== OGDH (2-oxoglutarate dehydrogenase complex component E1) in Homo sapiens (entries 1 to 290 of 1163) ==

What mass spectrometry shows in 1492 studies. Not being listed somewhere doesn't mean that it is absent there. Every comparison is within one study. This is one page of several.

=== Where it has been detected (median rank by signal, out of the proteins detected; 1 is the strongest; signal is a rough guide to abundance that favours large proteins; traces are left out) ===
• kidney tubules; no. 15 of 5000 (1 study)
• left ventricle; no. 44 of 5000 (5 studies, 40 to 220)
• right atrium; no. 58 of 5200 (2 studies, 55 to 62)
• right ventricle myocardium; no. 44 of 2600 (1 study)
• left atrium; no. 65 of 5300 (1 study)
• left ventricle myocardium; no. 49 of 2700 (2 studies, 20 to 78)
• oocytes; no. 42 of 1900 (1 study)
• retinal pigment epithelium; no. 110 of 7100 (1 study)
• kidney tubulointerstitium; no. 110 of 6800 (1 study)
• heart left ventricle; no. 76 of 3100 (5 studies, 52 to 160)
• interventricular septum; no. 100 of 5400 (1 study)
• occipital artery; no. 95 of 4200 (1 study)
• left atrial appendage; no. 69 of 2200 (1 study)
• myocardium; no. 79 of 2800 (1 study)
• SU.86.86 cells; no. 130 of 7900 (1 study)
• RC-K8 cells; no. 160 of 7800 (1 study)
• bladder cancer cell lines; no. 120 of 4900 (1 study)
• temporal artery; no. 120 of 4200 (1 study)
• SNU-C5 cells (Homo sapiens with Escherichia coli); no. 180 of 9100 (1 study)
• iris; no. 100 of 2800 (1 study)
• craniopharyngioma; no. 120 of 3600 (1 study)
• cultured breast cell line; no. 180 of 6900 (1 study)
• HBLAK cells; no. 100 of 2400 (1 study)
• kidney cortex; no. 120 of 3100 (3 studies, 64 to 530)
• SNU-C5 cells; no. 200 of 8000 (1 study)
• memory T cells; no. 170 of 5500 (1 study)
• proximal tubular epithelial cells; no. 190 of 6400 (1 study)
• intestine; no. 120 of 2600 (1 study)
• Purkinje cells; no. 140 of 3400 (1 study)
• 2-cell embryo; no. 190 of 6100 (1 study)
• myospheres; no. 120 of 2500 (1 study)
• germinal vesicle oocytes; no. 190 of 6000 (1 study)
• cervical squamous cell carcinoma cells; no. 200 of 6300 (1 study)
• A549-hACE2 cells; no. 210 of 6700 (1 study)
• DKFZ-BT66 cells; no. 200 of 5700 (1 study)
• NCI-H292 cells; no. 120 of 2000 (1 study)
• A549-hACE2 cells (Homo sapiens with Severe acute respiratory syndrome coronavirus 2); no. 220 of 6700 (1 study)
• KYSE-270 cells; no. 260 of 8300 (1 study)
• fibroblasts (Homo sapiens with Human betaherpesvirus 5); no. 230 of 6900 (1 study)
• acute myeloid leukemia cells; no. 180 of 4300 (1 study)
• soleus muscle; no. 200 of 4700 (2 studies, 160 to 230)
• TT cells; no. 260 of 8100 (1 study)
• valve interstitial cells; no. 250 of 7600 (1 study)
• tubulointerstitium; no. 100 of 1300 (1 study)
• N/TERT-1 keratinocytes; no. 240 of 6900 (1 study)
• HCCLM3 cells; no. 230 of 5800 (1 study)
• skeletal muscle fibers; no. 140 of 2200 (7 studies, 83 to 340)
• kidney tubular epithelial cells; no. 290 of 9200 (1 study)
• right atrial appendage; no. 200 of 3900 (1 study)
• jejunal enterocytes; no. 250 of 6200 (1 study)
• T2 cells; no. 220 of 4700 (1 study)
• CD4+CCR6+ T cells; no. 220 of 5000 (1 study)
• VM-Cub-1 cells; no. 160 of 2400 (1 study)
• intermediate monocytes; no. 210 of 4100 (1 study)
• adipose tissue mast cells; no. 180 of 3000 (1 study)
• BT12 cells; no. 160 of 2400 (1 study)
• muscle-tendon tissue; no. 180 of 3000 (1 study)
• placental villi (Homo sapiens with Zika virus); no. 190 of 3200 (1 study)
• decidua; no. 150 of 1900 (1 study)
• placental villi; no. 200 of 3200 (1 study)
• chorionic villi; no. 120 of 1100 (2 studies, 110 to 130)
• choroid plexus organoids; no. 280 of 6300 (1 study)
• skin mast cells; no. 200 of 2900 (1 study)
• adipocytes; no. 220 of 3700 (2 studies, 65 to 380)
• heart; no. 180 of 2400 (6 studies, 140 to 680)
• head and neck squamous cell carcinoma tumor; no. 360 of 9200 (1 study)
• blastocyst; no. 280 of 5800 (1 study)
• cardiac microtissue; no. 220 of 3300 (1 study)
• urothelial tumor cells; no. 230 of 3700 (1 study)
• UPMM2 cells; no. 210 of 3000 (1 study)
• type 2 skeletal muscle fibers; no. 170 of 1900 (1 study)
• prostate tumor orthograft (Homo sapiens with Mus musculus); no. 210 of 3000 (1 study)
• skeletal muscle; no. 180 of 2100 (17 studies, middle half 130 to 200)
• kidney; no. 200 of 2700 (10 studies, middle half 160 to 290)
• organotypic epidermis; no. 320 of 6700 (1 study)
• small intestine epithelium; no. 120 of 890 (1 study)
• type 1 skeletal muscle fibers; no. 170 of 1900 (1 study)
• KM12L4a cells; no. 300 of 5600 (1 study)
• synovial membrane; no. 340 of 7000 (1 study)
• NCI-H660 cells; no. 400 of 9500 (1 study)
• bile duct; no. 280 of 4600 (1 study)
• pheochromocytoma cells; no. 250 of 3600 (1 study)
• KM12 cells; no. 310 of 5500 (2 studies, 300 to 320)
• CD4+ CAR-T cells; no. 300 of 5100 (1 study)
• intestinal epithelial cell monolayers; no. 310 of 5500 (1 study)
• HFFF2 cells (Homo sapiens with Human betaherpesvirus 5); no. 350 of 6800 (1 study)
• SCaBER cells; no. 310 of 5400 (1 study)
• lymphoblastoid cells; no. 260 of 3600 (2 studies, 250 to 260)
• UPMM3 cells; no. 240 of 3200 (1 study)
• HFFF-TERT fibroblasts (Homo sapiens with Human betaherpesvirus 5); no. 360 of 7000 (2 studies, 350 to 360)
• iPSC-derived astrocytes; no. 350 of 6800 (3 studies, 300 to 1400)
• SW1463 cells; no. 400 of 8600 (1 study)
• patient-derived tumoroids; no. 360 of 6600 (1 study)
• urothelial tumoroids; no. 270 of 3800 (1 study)
• RERF-LC-KJ cells; no. 250 of 3300 (1 study)
• transplanted colon organoids; no. 300 of 4700 (1 study)
• low-grade serous ovarian cancer cells; no. 260 of 3400 (1 study)
• naive T cells; no. 330 of 5400 (1 study)
• adrenal medulla; no. 220 of 2400 (1 study)
• KM12C cells; no. 370 of 6800 (1 study)
• JJN-3 cells; no. 420 of 8400 (1 study)
• WaGa cells (Homo sapiens with Merkel cell polyomavirus); no. 300 of 4200 (1 study)
• brown adipocytes; no. 260 of 3100 (1 study)
• Ewing sarcoma xenograft tumors (Homo sapiens with Mus musculus); no. 340 of 5600 (1 study)
• iPSC-derived cardiac cells; no. 390 of 6800 (1 study)
• liver sinusoidal endothelial cells; no. 390 of 6800 (1 study)
• iPSC-derived retinal pigment epithelium; no. 410 of 7600 (1 study)
• C-28/I2 cells; no. 300 of 3800 (1 study)
• pericytes; no. 390 of 6500 (1 study)
• bone marrow plasma cells; no. 340 of 4900 (2 studies, 320 to 360)
• prefrontal cortex; no. 340 of 5000 (2 studies, 260 to 430)
• iPSC-derived macrophages; no. 330 of 4500 (4 studies, 280 to 1000)
• colon goblet cells; no. 400 of 6800 (1 study)
• K029A cells; no. 400 of 6600 (1 study)
• MDA-MB-435 cells; no. 220 of 2000 (1 study)
• RT-112 cells; no. 250 of 2600 (1 study)
• skin tumor; no. 400 of 6500 (1 study)
• SF188 cells; no. 260 of 2800 (1 study)
• pancreatic neuroendocrine neoplasm; no. 420 of 7000 (1 study)
• KM12SM cells; no. 410 of 6700 (1 study)
• peripheral blood mononuclear cells; no. 390 of 5900 (5 studies, 240 to 1000)
• CD34+ hematopoietic stem/progenitor cells; no. 420 of 7000 (1 study)
• naive pluripotent stem cells; no. 330 of 4300 (1 study)
• SCC13 cells; no. 330 of 4400 (1 study)
• colon mucosa; no. 310 of 3700 (4 studies, 230 to 400)
• Tig120 fibroblasts; no. 300 of 3500 (1 study)
• substantia nigra; no. 290 of 3200 (4 studies, 150 to 650)
• iPSC-derived endothelial cells; no. 420 of 6700 (1 study)
• pancreatic stroma; no. 230 of 2000 (1 study)
• fibroblasts (Homo sapiens with human cytomegalovirus); no. 420 of 6600 (1 study)
• LM3 cells; no. 380 of 5300 (1 study)
• NUGC cells; no. 250 of 2200 (1 study)
• LNCaP cells; no. 370 of 5000 (8 studies, middle half 330 to 530)
• testis; no. 330 of 3900 (2 studies, 240 to 420)
• osteoblasts; no. 440 of 7100 (1 study)
• PeTa cells; no. 320 of 3700 (1 study)
• regulatory T cells; no. 300 of 3100 (1 study)
• QH cells; no. 320 of 3500 (1 study)
• Merkel cell carcinoma xenograft tumor (Homo sapiens with Mus musculus); no. 550 of 11000 (1 study)
• cerebral cortex; no. 390 of 5500 (5 studies, 340 to 590)
• enteroids; no. 420 of 6300 (1 study)
• NCI-H929 cells; no. 490 of 8500 (1 study)
• entorhinal cortex; no. 370 of 4800 (1 study)
• subcutaneous adipose tissue; no. 300 of 3100 (4 studies, 270 to 980)
• thoracic aorta; no. 450 of 6800 (1 study)
• MKL-1 cells (Homo sapiens with Merkel cell polyomavirus); no. 340 of 3900 (1 study)
• LS180 cells; no. 580 of 11000 (1 study)
• hepatic stellate cells; no. 440 of 6400 (1 study)
• ileum; no. 330 of 3500 (1 study)
• iPSC-derived cardioids; no. 380 of 4600 (1 study)
• SW1710 cells; no. 280 of 2500 (1 study)
• RH36 cells; no. 370 of 4300 (1 study)
• HSMM-C3 cells; no. 360 of 4100 (1 study)
• jejunal mucosa; no. 460 of 6400 (1 study)
• GSC456 glioblastoma stem cells; no. 480 of 7000 (1 study)
• bronchial epithelial cells (Homo sapiens with Severe acute respiratory syndrome-related coronavirus); no. 430 of 5400 (1 study)
• renal proximal tubular epithelial cells (Homo sapiens with BK polyomavirus); no. 500 of 7500 (1 study)
• CD3+ T cells; no. 320 of 3100 (1 study)
• COR-L24 cells; no. 540 of 8500 (1 study)
• colon submucosa/wall; no. 320 of 3000 (1 study)
• MRC-5 cells (Homo sapiens with Simian adenovirus Y25 with Severe acute respiratory syndrome coronavirus 2); no. 450 of 5900 (1 study)
• prostate tumor xenograft; no. 230 of 1500 (1 study)
• PEO1 cells; no. 460 of 6300 (1 study)
• renal proximal tubular epithelial cells; no. 510 of 7500 (1 study)
• tumor pericytes; no. 440 of 5600 (1 study)
• astrocytes (Homo sapiens with Human immunodeficiency virus 1 with Severe acute respiratory syndrome coronavirus 2); no. 440 of 5600 (1 study)
• paraganglioma; no. 350 of 3500 (1 study)
• pleura; no. 440 of 5500 (1 study)
• U-87 MG cells; no. 420 of 5200 (4 studies, 390 to 510)
• MRC-5 cells; no. 460 of 5900 (1 study)
• HFF-1 cells (Homo sapiens with Human betaherpesvirus 5); no. 420 of 5100 (1 study)
• visceral adipose tissue; no. 280 of 2300 (3 studies, 230 to 290)
• hippocampus; no. 380 of 4100 (4 studies, 370 to 730)
• stem cell-derived cardiomyocyte aggregates; no. 380 of 4000 (1 study)
• CA1 region of hippocampus; no. 440 of 5300 (1 study)
• cultured cancer cells; no. 550 of 8300 (1 study)
• OCI-Ly1 cells; no. 540 of 7900 (1 study)
• thyroid gland; no. 380 of 4000 (3 studies, 290 to 400)
• bronchial epithelial cells (Homo sapiens with Severe acute respiratory syndrome coronavirus 2); no. 450 of 5400 (1 study)
• conventional CD4+ T cells; no. 340 of 3000 (1 study)
• 92-1 cells; no. 340 of 2900 (1 study)
• peripheral blood AML blasts; no. 470 of 5500 (1 study)
• monocytes (Homo sapiens with Zika virus); no. 340 of 2800 (1 study)
• Hs 578T cells; no. 470 of 5600 (2 studies, 420 to 520)
• glioma stem cells; no. 530 of 7000 (3 studies, 410 to 1000)
• sperm; no. 370 of 3300 (8 studies, middle half 340 to 420)
• perirhinal cortex; no. 450 of 4900 (1 study)
• low-grade serous ovarian carcinoma cell lines; no. 470 of 5500 (1 study)
• endothelial cells; no. 330 of 2700 (2 studies, 250 to 410)
• synovial fibroblasts; no. 500 of 6000 (1 study)
• iPSC-derived myoblasts; no. 490 of 5700 (1 study)
• astrocytes (Homo sapiens with Severe acute respiratory syndrome coronavirus 2); no. 480 of 5600 (1 study)
• UPMD2 cells; no. 360 of 3200 (1 study)
• fibroblasts (Homo sapiens with Murine respirovirus); no. 560 of 7300 (1 study)
• LS1034 cells; no. 580 of 7900 (1 study)
• AsPC-1 cells; no. 410 of 4000 (3 studies, 410 to 460)
• HaCaT cells (Homo sapiens with Human alphaherpesvirus 1); no. 500 of 5800 (1 study)
• hepatocyte-like cells; no. 380 of 3300 (1 study)
• placenta barrier model; no. 550 of 7000 (1 study)
• macrophages; no. 400 of 3600 (2 studies, 250 to 540)
• SW480 and SW620 cells; no. 400 of 3700 (1 study)
• A549 cells (Homo sapiens with Simian adenovirus Y25 with Severe acute respiratory syndrome coronavirus 2); no. 530 of 6400 (1 study)
• pancreas; no. 450 of 4500 (5 studies, 360 to 760)
• gastric tumor tissue; no. 260 of 1500 (1 study)
• VCaP cells; no. 540 of 6300 (2 studies, 440 to 630)
• H4 cells; no. 490 of 5100 (1 study)
• urothelial cells (Homo sapiens with BK polyomavirus); no. 590 of 7500 (1 study)
• NCH82 cells; no. 350 of 2600 (1 study)
• lymphoma cell lines; no. 660 of 9100 (1 study)
• meibomian gland carcinoma cells; no. 420 of 3800 (1 study)
• sonicate fluid; no. 360 of 2700 (1 study)
• SK-N-SH cells; no. 400 of 3300 (1 study)
• skeletal muscle myotubes; no. 410 of 3400 (2 studies, 260 to 560)
• induced hepatocytes; no. 540 of 5900 (1 study)
• lung tumor; no. 480 of 4700 (5 studies, 150 to 1000)
• HLE-B3 cells; no. 480 of 4600 (1 study)
• SGBS preadipocytes; no. 360 of 2600 (1 study)
• limbal epithelial stem cells; no. 450 of 4100 (1 study)
• BT-549 cells; no. 550 of 5900 (4 studies, 380 to 1300)
• bronchial epithelial cells; no. 430 of 3700 (3 studies, 430 to 1000)
• bone marrow reticulocytes; no. 300 of 1700 (1 study)
• pericytes (Homo sapiens with Human immunodeficiency virus 1 with Severe acute respiratory syndrome coronavirus 2); no. 580 of 6500 (1 study)
• MDA-MB-231-LM2 cells; no. 540 of 5600 (1 study)
• urothelial cells; no. 620 of 7500 (1 study)
• cardiac organoids; no. 520 of 5200 (2 studies, 240 to 800)
• Ewing sarcoma cells; no. 610 of 7300 (1 study)
• peripheral blood leukemia cells; no. 540 of 5600 (3 studies, 500 to 560)
• H292 cells; no. 300 of 1700 (1 study)
• 1411H cells; no. 330 of 2100 (1 study)
• pericytes (Homo sapiens with Severe acute respiratory syndrome coronavirus 2); no. 590 of 6500 (1 study)
• lentoid bodies; no. 680 of 8700 (1 study)
• glomeruli; no. 460 of 3800 (2 studies, 450 to 460)
• colorectal tumor; no. 470 of 4000 (5 studies, 330 to 2400)
• pelvis; no. 550 of 5400 (1 study)
• gastric cancer cell lines; no. 640 of 7500 (1 study)
• pluripotent stem cells; no. 560 of 5600 (1 study)
• thyroid; no. 330 of 1900 (3 studies, 320 to 750)
• intestinal organoid monolayers (Homo sapiens with microbial community); no. 600 of 6300 (1 study)
• glioblastoma stem cells; no. 400 of 2900 (2 studies, 200 to 620)
• temporal cortex; no. 520 of 4800 (2 studies, 470 to 570)
• pancreatic duct-like organoids; no. 540 of 5200 (2 studies, 360 to 720)
• induced neurons; no. 580 of 5900 (5 studies, 380 to 1200)
• sensorimotor cortex; no. 430 of 3200 (1 study)
• mature monocyte-derived dendritic cells (Homo sapiens with human herpesvirus 2); no. 470 of 3800 (1 study)
• cortical organoids; no. 530 of 4900 (4 studies, 290 to 1300)
• keratinocytes; no. 480 of 4000 (5 studies, 420 to 1300)
• epithelium overlying fibroblastic foci; no. 380 of 2500 (1 study)
• retina; no. 490 of 4100 (2 studies, 290 to 680)
• medulloblastoma; no. 670 of 7700 (2 studies, 630 to 710)
• ovarian clear cell carcinoma cells; no. 600 of 6100 (1 study)
• CD8+ CAR-T cells; no. 610 of 6400 (1 study)
• urinary bladder; no. 300 of 1600 (1 study)
• iPSC-derived cardiomyocytes; no. 530 of 4600 (8 studies, middle half 180 to 760)
• dermal lymphatic endothelial cells; no. 530 of 4600 (1 study)
• induced regulatory T cells; no. 460 of 3500 (1 study)
• hepatic progenitor cells; no. 450 of 3400 (1 study)
• honeycomb cyst airway; no. 470 of 3500 (1 study)
• CD34+ bone marrow cells; no. 500 of 4100 (1 study)
• ML-2 cells; no. 600 of 5800 (1 study)
• MIA PaCa-2 cells; no. 570 of 5200 (12 studies, middle half 450 to 740)
• iPSC-derived neural cells; no. 720 of 8300 (1 study)
• MDA-MB-468 cells; no. 590 of 5600 (5 studies, 390 to 840)
• Ishikawa cells; no. 580 of 5400 (2 studies, 530 to 630)
• lung adenocarcinoma cells; no. 600 of 5600 (3 studies, 560 to 750)
• HK-2 cells; no. 540 of 4600 (2 studies, 220 to 860)
• pancreatic β-like cell spheroids; no. 390 of 2400 (1 study)
• GAMG cells; no. 660 of 7000 (2 studies, 480 to 840)
• metastatic tumor; no. 360 of 2100 (1 study)
• lung microvascular endothelial cells; no. 540 of 4600 (1 study)
• metastatic pancreatic ductal adenocarcinoma tumor; no. 670 of 7000 (1 study)
• brain microvascular endothelial cells; no. 560 of 4900 (5 studies, 330 to 970)
• fibroblasts; no. 620 of 5700 (6 studies, 290 to 1300)
• ovarian tumor; no. 700 of 7300 (3 studies, 550 to 1100)
• internal thoracic artery endothelial cells; no. 450 of 3000 (1 study)
• skull bone marrow; no. 540 of 4300 (1 study)
• cerebellum; no. 500 of 3700 (5 studies, 110 to 760)
• glioblastoma tumor; no. 460 of 3100 (1 study)
• WM239A cells; no. 690 of 7200 (1 study)
• MKN cells; no. 390 of 2200 (1 study)
• medulloblastoma tumor; no. 750 of 8300 (1 study)
• exocrine pancreas; no. 630 of 5800 (2 studies, 540 to 720)
• HFFF-TERT fibroblasts (Homo sapiens with human cytomegalovirus); no. 630 of 5800 (1 study)
• exocrine pancreas parenchyma; no. 410 of 2500 (1 study)
• SK-N-SH cells (Homo sapiens with West Nile virus); no. 470 of 3200 (1 study)
• chronic lymphocytic leukemia cells; no. 520 of 3800 (3 studies, 260 to 690)
• nasal mucosa; no. 530 of 4000 (1 study)
• THP-1 cells (Homo sapiens with Semliki Forest virus); no. 590 of 4900 (1 study)
• frontal cortex; no. 500 of 3500 (6 studies, 150 to 680)
• meninges; no. 440 of 2800 (2 studies, 260 to 620)
• SK-N-SH cells (Homo sapiens with Japanese encephalitis virus); no. 480 of 3200 (1 study)